# Mrpl52 Large ribosomal subunit protein mL52 in Mus musculus

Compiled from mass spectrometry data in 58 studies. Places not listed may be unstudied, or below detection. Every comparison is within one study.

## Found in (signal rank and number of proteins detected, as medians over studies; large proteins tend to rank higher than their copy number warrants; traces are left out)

- spinal cord stem cell cultures — #2000 of 7700 (1 study)
- embryonic stem cells — #2500 of 6600 (4 studies, 1300 to 4600)
- brown adipose tissue — #2700 of 6100 (3 studies, 2100 to 5000)
- colon epithelium (Mus musculus with Citrobacter rodentium) — #3100 of 6300 (1 study)
- heart — #2800 of 4900 (7 studies, 1400 to 4600)
- osteoclasts — #2400 of 3500 (1 study)
- pluripotent stem cells — #3400 of 7000 (1 study)
- BV-2 cells — #3800 of 8100 (1 study)
- NIH-3T3 cells — #3500 of 6800 (2 studies, 2500 to 4500)
- B16-F10 cells — #3700 of 7400 (1 study)
- muscle stem cells — #3600 of 6900 (1 study)
- primary hepatocytes — #3200 of 4900 (2 studies, 3100 to 3400)
- intestine — #4100 of 7800 (2 studies, 4000 to 4300)
- brain endothelial cells — #3500 of 5500 (1 study)
- liver — #4000 of 6800 (12 studies, middle half 3100 to 4600)
- CD8+ T cells — #4000 of 7000 (4 studies, 2900 to 4600)
- embryonic fibroblasts — #4500 of 8300 (4 studies, 2700 to 5400)
- colon epithelial cells — #3900 of 6200 (2 studies, 2500 to 5400)
- small intestine — #4100 of 6900 (1 study)
- kidney — #4200 of 7100 (4 studies, 560 to 6200)
- neuroblastoma tumor — #4500 of 8200 (2 studies, 3300 to 5800)
- T cells — #4000 of 6100 (1 study)
- cardiomyocytes — #3900 of 5800 (2 studies, 3600 to 4200)
- cortical neurons — #4600 of 7300 (2 studies, 3300 to 5900)

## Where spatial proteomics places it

- mitochondrion — E14TG2a cells

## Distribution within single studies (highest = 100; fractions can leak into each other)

- fractions of 4T1 cells: motile vesicles 100, blebbisomes 32, 2800 g pellet 24, small extracellular vesicles 17, down to large extracellular vesicles 16

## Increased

- primary B cells from mouse lymph nodes | activated vs naive | quantified only in Activated control (n=3)
- intestinal epithelial cells isolated from the colon of mice | wild-type Citrobacter rodentium infection vs uninfected | 1.4-fold (n=2)
- primary hepatocytes isolated from liver of adult male C57BL/6NTac mice and 2D-cultured vs liver of adult male C57BL/6NTac mice | 24 h 2D culture of primary hepatocytes vs whole liver | quantified only in Cultured 24 h (n=8)
- sorted male germ cells from mouse testis | zygotene vs leptotene spermatocytes | 2.3-fold (n=3)

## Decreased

- isolated colonic epithelial cells of mice | Citrobacter rodentium infection (14 days) vs uninfected, in epithelial Dhps-deleted mice | 2.7-fold (n=3)
- ultrapure mitochondria isolated from hearts of 17-week-old mice | Ssbp1 knockout vs control | 2-fold (n=5)
- sorted male germ cells from mouse testis | round spermatids vs late diplotene spermatocytes | 1.5-fold (n=3)
- skeletal muscle of C57BL/6N mice | CAG-TFAM overexpression vs control | 4.1-fold (n=4)
- sorted male germ cells from mouse testis | early diplotene vs late pachytene spermatocytes | 3.1-fold (n=3)

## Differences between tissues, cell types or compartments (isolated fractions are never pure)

- extracellular vesicles from mouse 4T1 breast cancer cells | MoVes vs small EVs | 6-fold higher (n=3)
- extracellular vesicles from mouse 4T1 breast cancer cells | MoVes vs large EVs | 5.3-fold higher (n=3)
- Mus musculus nuclear extract | kidney vs liver, ZT4 | 5.6-fold higher (n=3)